**Protein content of wild-type mouse heart (rows 1–294 of 2948)**

Whole hearts from wild-type mice were digested and analysed by label-free LC-MS/MS. They served as controls in a study of mice lacking Wfs1. Wfs1 encodes wolframin, an endoplasmic reticulum membrane protein whose loss causes Wolfram syndrome, with diabetes, optic atrophy and deafness.

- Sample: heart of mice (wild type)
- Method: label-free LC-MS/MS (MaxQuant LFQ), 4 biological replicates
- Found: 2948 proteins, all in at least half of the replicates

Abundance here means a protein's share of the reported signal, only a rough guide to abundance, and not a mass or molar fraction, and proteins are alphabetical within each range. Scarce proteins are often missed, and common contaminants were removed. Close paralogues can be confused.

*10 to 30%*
- Myh6 Myosin-6

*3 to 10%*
- Actc1 Actin, alpha cardiac muscle 1
- Ttn Titin

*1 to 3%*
- Aco2 Aconitate hydratase, mitochondrial
- Alb Albumin
- Atp5f1a ATP synthase F(1) complex subunit alpha, mitochondrial
- Atp5f1b ATP synthase F(1) complex catalytic subunit beta, mitochondrial
- Hba Hemoglobin subunit alpha
- Hbb-b1 Hemoglobin subunit beta-1
- Idh2 Isocitrate dehydrogenase [NADP], mitochondrial
- Mb Myoglobin
- Mdh2 Malate dehydrogenase, mitochondrial
- Myl2 Myosin regulatory light chain 2, ventricular/cardiac muscle isoform
- Myl3 Myosin light chain 3
- Slc25a4 ADP/ATP translocase 1
- Tpm1 Tropomyosin alpha-1 chain

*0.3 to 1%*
- Acaa2 3-ketoacyl-CoA thiolase, mitochondrial
- Acadl Long-chain specific acyl-CoA dehydrogenase, mitochondrial
- Acadm Medium-chain specific acyl-CoA dehydrogenase, mitochondrial
- Acadvl Very long-chain specific acyl-CoA dehydrogenase, mitochondrial
- Actn2 Alpha-actinin-2
- Aldoa Fructose-bisphosphate aldolase A
- Atp2a2 Sarcoplasmic/endoplasmic reticulum calcium ATPase 2
- Atp5f1c ATP synthase F(1) complex subunit gamma, mitochondrial
- Atp5pb ATP synthase peripheral stalk subunit b, mitochondrial
- Atp5pd ATP synthase peripheral stalk subunit d, mitochondrial
- Atp5po ATP synthase peripheral stalk subunit OSCP, mitochondrial
- Ckm Creatine kinase M-type
- Ckmt2 Creatine kinase S-type, mitochondrial
- Cox4i1 Cytochrome c oxidase subunit 4 isoform 1, mitochondrial
- Cox5a Cytochrome c oxidase subunit 5A, mitochondrial
- Cs Citrate synthase, mitochondrial
- Cycs Cytochrome c, somatic
- Dld Dihydrolipoyl dehydrogenase, mitochondrial
- Eno3 Beta-enolase
- Etfa Electron transfer flavoprotein subunit alpha, mitochondrial
- Etfb Electron transfer flavoprotein subunit beta
- Fabp3 Fatty acid-binding protein, heart
- Fh Fumarate hydratase, mitochondrial
- Gapdh Glyceraldehyde-3-phosphate dehydrogenase
- Got2 Aspartate aminotransferase, mitochondrial
- Hadha Trifunctional enzyme subunit alpha, mitochondrial
- Hadhb Trifunctional enzyme subunit beta, mitochondrial
- Hbb-b2 Hemoglobin subunit beta-2
- Hspd1 60 kDa heat shock protein, mitochondrial
- Idh3a Isocitrate dehydrogenase [NAD] subunit alpha, mitochondrial
- Ldhb L-lactate dehydrogenase B chain
- Mdh1 Malate dehydrogenase, cytoplasmic
- Mtco2 Cytochrome c oxidase subunit 2
- Mybpc3 Myosin-binding protein C, cardiac-type
- Myom2 Myomesin 2
- Ndufs1 NADH-ubiquinone oxidoreductase 75 kDa subunit, mitochondrial
- Nnt NAD(P) transhydrogenase, mitochondrial
- Ogdh 2-oxoglutarate dehydrogenase complex component E1
- Pdha1 Pyruvate dehydrogenase E1 component subunit alpha, somatic form, mitochondrial
- Pdhb Pyruvate dehydrogenase E1 component subunit beta, mitochondrial
- Pkm Pyruvate kinase PKM
- Pygm Glycogen phosphorylase, muscle form
- Sdha Succinate dehydrogenase [ubiquinone] flavoprotein subunit, mitochondrial
- Slc25a3 Solute carrier family 25 member 3
- Tnni3 Troponin I, cardiac muscle
- Tnnt2 Troponin T, cardiac muscle
- Uqcrc1 Cytochrome b-c1 complex subunit 1, mitochondrial
- Uqcrc2 Cytochrome b-c1 complex subunit 2, mitochondrial
- Vdac1 Non-selective voltage-gated ion channel VDAC1

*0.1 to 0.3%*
- Acads Short-chain specific acyl-CoA dehydrogenase, mitochondrial
- Acat1 Acetyl-CoA acetyltransferase, mitochondrial
- Acot13 Acyl-coenzyme A thioesterase 13
- Acsl1 Long-chain-fatty-acid--CoA ligase 1
- Ak1 Adenylate kinase isoenzyme 1
- Aldh6a1 Methylmalonate-semialdehyde/malonate-semialdehyde dehydrogenase [acylating], mitochondrial
- Anxa6 Annexin A6
- Apoa1 Apolipoprotein A-I
- Atp2a1 Sarcoplasmic/endoplasmic reticulum calcium ATPase 1
- Atp5me ATP synthase F(0) complex subunit e, mitochondrial
- Atp5mg ATP synthase F(0) complex subunit g, mitochondrial
- Atp5pf ATP synthase peripheral stalk subunit F6, mitochondrial
- Casq2 Calsequestrin-2
- Cox5b Cytochrome c oxidase subunit 5B, mitochondrial
- Cox6a2 Cytochrome c oxidase subunit 6A2, mitochondrial
- Cox6b1 Cytochrome c oxidase subunit 6B1
- Cox6c Cytochrome c oxidase subunit 6C
- Cpt1b Carnitine O-palmitoyltransferase 1, muscle isoform
- Cpt2 Carnitine O-palmitoyltransferase 2, mitochondrial
- Cryab Alpha-crystallin B chain
- Cyc1 Cytochrome c1, heme protein, mitochondrial
- Des Desmin
- Dlat Dihydrolipoyllysine-residue acetyltransferase component of pyruvate dehydrogenase complex, mitochondrial
- Dlst Dihydrolipoyllysine-residue succinyltransferase component of 2-oxoglutarate dehydrogenase complex, mitochondrial
- Echs1 Enoyl-CoA hydratase, mitochondrial
- Eci1 Enoyl-CoA delta isomerase 1, mitochondrial
- Eef1a2 Elongation factor 1-alpha 2
- Etfdh Electron transfer flavoprotein-ubiquinone oxidoreductase, mitochondrial
- Fabp4 Fatty acid-binding protein, adipocyte
- Flnc Filamin-C
- Gatd3 Glutamine amidotransferase-like class 1 domain-containing protein 3, mitochondrial
- Gm20425
- Got1 Aspartate aminotransferase, cytoplasmic
- Gpi Glucose-6-phosphate isomerase
- H2ac12/H2aj/H2ac15/… Histone H2A type 1-H
- H2bc4/H2bc9/H2bc7/… Histone H2B type 1-C/E/G
- H3c2 Histone H3.2
- H4c1 Histone H4
- Hadh Hydroxyacyl-coenzyme A dehydrogenase, mitochondrial
- Hsp90ab1 Heat shock protein HSP 90-beta
- Hspa8 Heat shock cognate 71 kDa protein
- Hspa9 Stress-70 protein, mitochondrial
- Idh3b Isocitrate dehydrogenase
- Idh3g Isocitrate dehydrogenase [NAD] subunit gamma 1, mitochondrial
- Immt MICOS complex subunit Mic60
- Ldb3 LIM domain-binding protein 3
- Ldha L-lactate dehydrogenase A chain
- Myh4 Myosin-4
- Myh7 Myosin-7
- Myl1 Myosin light chain 1/3, skeletal muscle isoform
- Myom1 Myomesin-1
- Ndufa10 NADH dehydrogenase [ubiquinone] 1 alpha subcomplex subunit 10, mitochondrial
- Ndufa4 Cytochrome c oxidase subunit NDUFA4
- Ndufa6 NADH dehydrogenase [ubiquinone] 1 alpha subcomplex subunit 6
- Ndufa8 NADH dehydrogenase [ubiquinone] 1 alpha subcomplex subunit 8
- Ndufa9 NADH dehydrogenase [ubiquinone] 1 alpha subcomplex subunit 9, mitochondrial
- Ndufab1 Acyl carrier protein, mitochondrial
- Ndufs2 NADH dehydrogenase [ubiquinone] iron-sulfur protein 2, mitochondrial
- Ndufs3 NADH dehydrogenase [ubiquinone] iron-sulfur protein 3, mitochondrial
- Ndufv1 NADH dehydrogenase [ubiquinone] flavoprotein 1, mitochondrial
- Nebl Nebulette
- Nipsnap2 Protein NipSnap homolog 2
- Nme2 Nucleoside diphosphate kinase B
- Oxct1 Succinyl-CoA:3-ketoacid coenzyme A transferase 1, mitochondrial
- Pfkm ATP-dependent 6-phosphofructokinase, muscle type
- Pgam2 Phosphoglycerate mutase 2
- Pgk1 Phosphoglycerate kinase 1
- Prdx3 Thioredoxin-dependent peroxide reductase, mitochondrial
- Prdx5 Peroxiredoxin-5, mitochondrial
- Pygb Glycogen phosphorylase, brain form
- Ryr2 Ryanodine receptor 2
- Sdhb Succinate dehydrogenase [ubiquinone] iron-sulfur subunit, mitochondrial
- Serpina1c Alpha-1-antitrypsin 1-3
- Slc25a11 Mitochondrial 2-oxoglutarate/malate carrier protein
- Slc25a12 Electrogenic aspartate/glutamate antiporter SLC25A12, mitochondrial
- Sod2 Superoxide dismutase [Mn], mitochondrial
- Sptan1 Spectrin alpha chain, non-erythrocytic 1
- Srl Sarcalumenin
- Sucla2 Succinate--CoA ligase [ADP-forming] subunit beta, mitochondrial
- Suclg1 Succinate--CoA ligase [ADP/GDP-forming] subunit alpha, mitochondrial
- Tnnc1 Troponin C, slow skeletal and cardiac muscles
- Tpi1 Triosephosphate isomerase
- Tuba4a Tubulin alpha-4A chain
- Tubb4b/Tubb4a Tubulin beta-4B chain
- Tufm Elongation factor Tu, mitochondrial
- Uqcrb Cytochrome b-c1 complex subunit 7
- Uqcrfs1 Cytochrome b-c1 complex subunit Rieske, mitochondrial
- Uqcrq Cytochrome b-c1 complex subunit 8
- Vcl Vinculin
- Vdac2 Non-selective voltage-gated ion channel VDAC2

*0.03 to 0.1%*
- Acad12 Acyl-Coenzyme A dehydrogenase family, member 12
- Acot2 Acyl-coenzyme A thioesterase 2, mitochondrial
- Acss1 Acetyl-coenzyme A synthetase 2-like, mitochondrial
- Actg1 Actin, cytoplasmic 2
- Adprhl1 Inactive ADP-ribosyltransferase ARH2
- Agl Glycogen debranching enzyme
- Ahnak AHNAK nucleoprotein
- Aifm1 Apoptosis-inducing factor 1, mitochondrial
- Akr1b1 Aldo-keto reductase family 1 member B1
- Aldh2 Aldehyde dehydrogenase, mitochondrial
- Aldh4a1 Delta-1-pyrroline-5-carboxylate dehydrogenase, mitochondrial
- Anxa2 Annexin A2
- Atp1a1 Sodium/potassium-transporting ATPase subunit alpha-1
- Atp1a2 Sodium/potassium-transporting ATPase subunit alpha-2
- Atp5f1d ATP synthase F(1) complex subunit delta, mitochondrial
- Atp5f1e ATP synthase F(1) complex subunit epsilon, mitochondrial
- Atp5mf ATP synthase F(0) complex subunit f, mitochondrial
- Atp5mk ATP synthase F(0) complex subunit k, mitochondrial
- Bcat2 Branched-chain-amino-acid aminotransferase, mitochondrial
- Bdh1 D-beta-hydroxybutyrate dehydrogenase, mitochondrial
- C3 Complement C3
- Calm1 Calmodulin
- Cavin1 Caveolae-associated protein 1
- Cd36 Platelet glycoprotein 4
- Chchd3 MICOS complex subunit Mic19
- Cisd1 CDGSH iron-sulfur domain-containing protein 1
- Cltc Clathrin heavy chain 1
- Col6a3 Collagen, type VI, alpha 3
- Coq8a Atypical kinase COQ8A, mitochondrial
- Coq9 Ubiquinone biosynthesis protein COQ9, mitochondrial
- Cox7a1 Cytochrome c oxidase subunit 7A1, mitochondrial
- Cox8b Cytochrome c oxidase subunit 8B, mitochondrial
- Crat Carnitine O-acetyltransferase
- Crip2 Cysteine-rich protein 2
- Csrp3 Cysteine and glycine-rich protein 3
- Decr1 2,4-dienoyl-CoA reductase [(3E)-enoyl-CoA-producing], mitochondrial
- Dsp Desmoplakin
- Dync1h1 Cytoplasmic dynein 1 heavy chain 1
- Ech1 Delta(3,5)-Delta(2,4)-dienoyl-CoA isomerase, mitochondrial
- Eef2 Elongation factor 2
- Ehd2 EH domain-containing protein 2
- Eno1 Alpha-enolase
- Ephx2 Bifunctional epoxide hydrolase 2
- Fth1 Ferritin heavy chain
- Gdi2 Rab GDP dissociation inhibitor beta
- Glo1 Lactoylglutathione lyase
- Glud1 Glutamate dehydrogenase 1, mitochondrial
- Gstm1 Glutathione S-transferase Mu 1
- Gstm2 Glutathione S-transferase Mu 2
- Gstp1 Glutathione S-transferase P 1
- Hibch 3-hydroxyisobutyryl-CoA hydrolase, mitochondrial
- Hint1 Adenosine 5'-monophosphoramidase HINT1
- Hk1 Hexokinase-1
- Hk2 Hexokinase-2
- Hrc Histidine rich calcium binding protein
- Hsd17b10 3-hydroxyacyl-CoA dehydrogenase type-2
- Hsdl2 Hydroxysteroid dehydrogenase-like protein 2
- Hspa5 Endoplasmic reticulum chaperone BiP
- Hspb1 Heat shock protein beta-1
- Hspb6 Heat shock protein beta-6
- Hspe1 10 kDa heat shock protein, mitochondrial
- Hspg2 Basement membrane-specific heparan sulfate proteoglycan core protein
- Kgd4 Alpha-ketoglutarate dehydrogenase component 4
- Lama2 Laminin subunit alpha-2
- Lmna Prelamin-A/C
- Lonp1 Lon protease homolog, mitochondrial
- Lrpprc Leucine-rich PPR motif-containing protein, mitochondrial
- Mpc1 Mitochondrial pyruvate carrier 1
- Mpc2 Mitochondrial pyruvate carrier 2
- Msn Moesin
- Mtatp8 ATP synthase F(0) complex subunit 8
- Mug1 Murinoglobulin-1
- Myh3 Myosin-3
- Myoz2 Myozenin-2
- Naca Nascent polypeptide-associated complex subunit alpha, muscle-specific form
- Ndrg2 Protein NDRG2
- Ndufa12 NADH dehydrogenase [ubiquinone] 1 alpha subcomplex subunit 12
- Ndufa13 NADH dehydrogenase [ubiquinone] 1 alpha subcomplex subunit 13
- Ndufa2 NADH dehydrogenase [ubiquinone] 1 alpha subcomplex subunit 2
- Ndufa5 NADH dehydrogenase [ubiquinone] 1 alpha subcomplex subunit 5
- Ndufa7 NADH dehydrogenase [ubiquinone] 1 alpha subcomplex subunit 7
- Ndufb10 NADH dehydrogenase [ubiquinone] 1 beta subcomplex subunit 10
- Ndufb3 NADH dehydrogenase [ubiquinone] 1 beta subcomplex subunit 3
- Ndufb4 NADH dehydrogenase [ubiquinone] 1 beta subcomplex subunit 4
- Ndufb5 NADH dehydrogenase [ubiquinone] 1 beta subcomplex subunit 5, mitochondrial
- Ndufb6 NADH dehydrogenase [ubiquinone] 1 beta subcomplex subunit 6
- Ndufb8 NADH dehydrogenase [ubiquinone] 1 beta subcomplex subunit 8, mitochondrial
- Ndufb9 NADH dehydrogenase [ubiquinone] 1 beta subcomplex subunit 9
- Ndufc2 NADH dehydrogenase [ubiquinone] 1 subunit C2
- Ndufs4 NADH dehydrogenase [ubiquinone] iron-sulfur protein 4, mitochondrial
- Ndufs5 NADH dehydrogenase [ubiquinone] iron-sulfur protein 5
- Ndufs6 NADH dehydrogenase [ubiquinone] iron-sulfur protein 6, mitochondrial
- Ndufs7 NADH dehydrogenase [ubiquinone] iron-sulfur protein 7, mitochondrial
- Ndufs8 NADH dehydrogenase [ubiquinone] iron-sulfur protein 8, mitochondrial
- Ndufv2 NADH dehydrogenase [ubiquinone] flavoprotein 2, mitochondrial
- Oat Ornithine aminotransferase, mitochondrial
- Obscn Obscurin
- Opa1 Dynamin-like GTPase OPA1, mitochondrial
- Park7 Parkinson disease protein 7 homolog
- Pcca Propionyl-CoA carboxylase alpha chain, mitochondrial
- Pdhx Pyruvate dehydrogenase protein X component, mitochondrial
- Pdlim5 PDZ and LIM domain protein 5
- Pebp1 Phosphatidylethanolamine-binding protein 1
- Pgm1 Phosphoglucomutase-1
- Phb1 Prohibitin 1
- Phb2 Prohibitin-2
- Plec Plectin
- Ppia Peptidyl-prolyl cis-trans isomerase A
- Ppp1r11 E3 ubiquitin-protein ligase PPP1R11
- Ppp2r1a Serine/threonine-protein phosphatase 2A 65 kDa regulatory subunit A alpha isoform
- Prdx1 Peroxiredoxin-1
- Prdx2 Peroxiredoxin-2
- Prdx6 Peroxiredoxin-6
- Pzp Pregnancy zone protein
- S100a1 Protein S100-A1
- Samm50 Sorting and assembly machinery component 50 homolog
- Sec31b Protein transport protein Sec31B
- Serpina3k Serine protease inhibitor A3K
- Slc25a13 Electrogenic aspartate/glutamate antiporter SLC25A13, mitochondrial
- Slc25a5 ADP/ATP translocase 2
- Smyd1 Histone-lysine N-methyltransferase Smyd1
- Sptbn1 Spectrin beta chain, non-erythrocytic 1
- Stmn1 Stathmin
- Suclg2 Succinate--CoA ligase [GDP-forming] subunit beta, mitochondrial
- Tpm3 Tropomyosin alpha-3 chain
- Trim72 Tripartite motif-containing protein 72
- Ttr Transthyretin
- Uba1 Ubiquitin-like modifier-activating enzyme 1
- Uba52 Ubiquitin-ribosomal protein eL40 fusion protein
- Ugp2 UTP--glucose-1-phosphate uridylyltransferase
- Uqcr10 Cytochrome b-c1 complex subunit 9
- Uqcrh Cytochrome b-c1 complex subunit 6, mitochondrial
- Vcp Transitional endoplasmic reticulum ATPase
- Vdac3 Non-selective voltage-gated ion channel VDAC3
- Vim Vimentin
- Wdr1 WD repeat-containing protein 1
- Ywhae 14-3-3 protein epsilon
- Ywhag 14-3-3 protein gamma
- Ywhaz 14-3-3 protein zeta/delta

The top of the list is cardiac myosin-6, cardiac actin and titin, then ATP synthase subunits and myoglobin, followed by many mitochondrial enzymes of oxidative phosphorylation, the citric acid cycle and fatty acid beta-oxidation, fitting the heart's reliance on aerobic fat oxidation. Haemoglobin, albumin and complement C3 come from blood retained in the tissue.